## RpL24 Large ribosomal subunit protein eL24 in Drosophila melanogaster

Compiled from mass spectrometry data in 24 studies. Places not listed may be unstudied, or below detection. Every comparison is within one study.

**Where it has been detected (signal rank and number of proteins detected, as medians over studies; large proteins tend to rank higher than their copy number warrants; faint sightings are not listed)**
larva	no. 210 of 5100 (2 studies, 190 to 230)
S2R+ cells	no. 200 of 4200 (1 study)
testis	no. 250 of 5700 (1 study)
male accessory gland	no. 180 of 1500 (1 study)
S2 cells	no. 210 of 1400 (1 study)
prepupa	no. 520 of 6900 (1 study)
embryo	no. 280 of 1600 (1 study)
S2 cells (Drosophila melanogaster with Cricket paralysis virus)	no. 250 of 1400 (1 study)
flight muscle	no. 370 of 2200 (1 study)
whole body	no. 600 of 4900 (2 studies, 420 to 780)
head	no. 590 of 4600 (4 studies, 250 to 790)
female reproductive tract	no. 450 of 1700 (1 study)
midgut	no. 490 of 1400 (3 studies, 300 to 640)
preblastoderm embryo extract	no. 1300 of 2500 (1 study)

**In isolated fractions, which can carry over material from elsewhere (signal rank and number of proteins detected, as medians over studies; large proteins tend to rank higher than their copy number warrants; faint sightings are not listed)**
L2-4 cells, final pellet	no. 23 of 3300 (1 study)
L2-4 cells, membranes	no. 43 of 3900 (1 study)
embryo, nucleus	no. 51 of 3600 (1 study)
L2-4 cells, chromatin	no. 55 of 3400 (1 study)
L2-4 cells, soluble nuclear extract	no. 64 of 3800 (1 study)
L2-4 cells, cytoplasm	no. 68 of 3300 (1 study)
S2 cells, lipid droplets	no. 83 of 4100 (1 study)
embryo, nuclear matrix	no. 68 of 1300 (1 study)
ovarian somatic cells, chromatin	no. 130 of 690 (1 study)
Kc167 cells, nucleus	no. 330 of 3600 (1 study)

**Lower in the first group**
dissected guts of adult male Drosophila melanogaster; P. entomophila infection (6 h) vs uninfected: 1.5-fold (n=5)
dissected guts of adult male Drosophila melanogaster; P. entomophila infection (16 h) vs uninfected: 1.8-fold (n=5)
dissected guts of adult female Drosophila melanogaster; P. entomophila infection (16 h) vs uninfected: 2-fold (n=5)